## SAUSA300_2422 – Uncharacterized oxidoreductase SAUSA300_2422, Staphylococcus aureus

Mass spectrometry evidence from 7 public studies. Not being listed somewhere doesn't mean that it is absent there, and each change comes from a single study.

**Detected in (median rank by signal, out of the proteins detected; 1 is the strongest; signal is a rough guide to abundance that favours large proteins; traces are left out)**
* cultured cells  no. 470 of 1400 (6 studies, 320 to 890)

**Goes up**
* xdrA mutant vs wild type, stationary phase (15 h) [secreted proteins (TCA-precipitated culture supernatant) of Staphylococcus aureus USA300 LAC grown in TSB for 15 h]: quantified only in xdrA 15 h (n=3)
* 6 µM L15 (5 h) vs DMSO [Staphylococcus aureus USA300 Lac (JE2) cells]: 1.8x (n=4)
* 6 h vs 3 h of growth [cells of Staphylococcus aureus USA300 LAC grown in TSB]: 1.8x (n=4)
* 16 h vs 3 h of growth [cells of Staphylococcus aureus USA300 LAC grown in TSB]: 2.7x (n=4)
* 16 h vs 3 h of growth [secreted proteins from Staphylococcus aureus USA300 LAC cultures grown in TSB]: 3.1x (n=4)
* cefazolin (16 µg/mL) vs untreated [Staphylococcus aureus USA300 JE2 cultures in BHI broth]: 2.8x (n=3)

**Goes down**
* growth in milk vs growth on BHI [Staphylococcus aureus JE2 (MRSA) cultures grown on agar]: 2.1x (n=5)
* growth in milk vs growth on bovine serum [Staphylococcus aureus JE2 (MRSA) cultures grown on agar]: 2.8x (n=5)